## At3g60450 – Phosphoglycerate mutase family protein in Arabidopsis thaliana

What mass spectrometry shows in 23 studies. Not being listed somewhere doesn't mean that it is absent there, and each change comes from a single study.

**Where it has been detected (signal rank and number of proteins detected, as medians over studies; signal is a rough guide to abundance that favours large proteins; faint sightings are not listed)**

- seedling: #1200 of 5000 (9 studies, middle half 1100 to 1600)
- cultured cells: #1400 of 4700 (2 studies, 1300 to 1500)
- root: #1800 of 6600 (3 studies, 960 to 2000)
- rosette: #1600 of 2500 (1 study)
- whole plant: #2500 of 4800 (4 studies, 1300 to 6600)
- leaf epidermis: #2200 of 3700 (1 study)
- mature pollen: #2500 of 3700 (1 study)
- seed: #4600 of 7800 (1 study)

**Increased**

- seedlings of Arabidopsis thaliana Col-0 | 150 mM NaCl for 2 days vs untreated, in Col-0 | 2x (n=3)
- whole Arabidopsis thaliana plants | var1-1 mutant vs wild type, under cold stress at 12 °C | quantified only in var1 cold (n=3)
- Arabidopsis thaliana Col-0 plants | nitrogen starvation vs control with nitrogen | 1.6x (n=4)
- Arabidopsis thaliana plants | carbon starvation vs control with carbon, in atg5 knockout | 1.6x (n=4)
- Arabidopsis thaliana plants | nitrogen starvation vs control with nitrogen, in atg5 knockout | 2.3x (n=4)
- Arabidopsis thaliana plants | nitrogen starvation vs control with nitrogen, in atg7 knockout | 2x (n=4)
- Arabidopsis thaliana plants | nitrogen starvation vs control with nitrogen, in atg8 nine-gene mutant | 1.7x (n=4)

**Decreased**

- whole seedlings of Arabidopsis thaliana Col-0 grown 3 days in the dark | 48 h white light vs 0 h (etiolated) | 2x (n=3)
- whole seedlings of Arabidopsis thaliana Col-0 grown 3 days in the dark | 72 h white light vs 0 h (etiolated) | 2.6x (n=3)
- whole seedlings of Arabidopsis thaliana Col-0 grown 3 days in the dark | 96 h white light vs 0 h (etiolated) | 2.9x (n=3)